Neurospora crassa NCU03084, Inosine-uridine preferring nucleoside hydrolase

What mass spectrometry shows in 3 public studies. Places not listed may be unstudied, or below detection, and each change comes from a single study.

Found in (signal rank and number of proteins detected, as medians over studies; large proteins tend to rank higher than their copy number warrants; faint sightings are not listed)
cultured cells — no. 720 of 3200 (2 studies, 640 to 810)
mycelium — no. 960 of 3600 (1 study)
conidia — no. 1500 of 3600 (1 study)